Bacillus subtilis dnaE – DNA polymerase III subunit alpha

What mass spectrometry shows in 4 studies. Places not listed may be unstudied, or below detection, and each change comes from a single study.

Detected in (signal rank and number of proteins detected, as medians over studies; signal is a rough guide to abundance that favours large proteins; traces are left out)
cultured cells — no. 1100 of 1900 (2 studies, 790 to 1500)
pellicle biofilm — no. 1500 of 2500 (1 study)

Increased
Bacillus subtilis PY79 wild-type cells | 3% ethanol (60 min) vs untreated | 1.5-fold (n=3)
pellicle biofilm of Bacillus subtilis NCIB 3610 | 32 h vs 8 h of biofilm growth | 1.6-fold (n=3)